**Gallus gallus NDUFA7 – Complex I-B14.5a**

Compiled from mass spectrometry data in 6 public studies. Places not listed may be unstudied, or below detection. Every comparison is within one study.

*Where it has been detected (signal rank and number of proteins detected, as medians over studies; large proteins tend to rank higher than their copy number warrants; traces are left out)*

* chondrogenic micromass culture	#1200 of 5900 (1 study)
* midbrain	#1300 of 5800 (1 study)
* breast muscle	#650 of 1300 (1 study)
* bursa of Fabricius (Gallus gallus with Reticuloendotheliosis virus)	#2000 of 5600 (1 study)

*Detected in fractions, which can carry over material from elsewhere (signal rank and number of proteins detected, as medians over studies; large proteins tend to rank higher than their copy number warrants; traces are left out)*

* pectoralis major muscle, sarcoplasmic reticulum	#510 of 1700 (1 study)

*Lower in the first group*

* day 15 vs day 1 of chondrogenic culture, in chondrogenic micromass cultures from chicken embryonic limb bud chondroprogenitor cells: 4.6x (n=3)
* day 6 vs day 1 of chondrogenic culture, in chondrogenic micromass cultures from chicken embryonic limb bud chondroprogenitor cells: 4.5x (n=3)

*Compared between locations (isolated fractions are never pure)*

* migrasomes (trypsin) vs cell body, in Gallus gallus embryo cells: 2.6x higher (n=2)